Os01g0834700 – Zinc finger CCCH domain-containing protein 11 in Oryza sativa [Q0JHZ2]

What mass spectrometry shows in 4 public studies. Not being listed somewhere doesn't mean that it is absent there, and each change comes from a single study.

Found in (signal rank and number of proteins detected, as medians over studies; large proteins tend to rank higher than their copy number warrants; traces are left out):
- cultured cells [rank 1100 of 1900 (1 study)]
- leaf [rank 3000 of 6800 (2 studies, 1800 to 4200)]
- seed [rank 3600 of 6000 (1 study)]

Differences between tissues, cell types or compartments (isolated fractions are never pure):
- seed vs leaf, in Oryza sativa: 2.2× higher (n=3)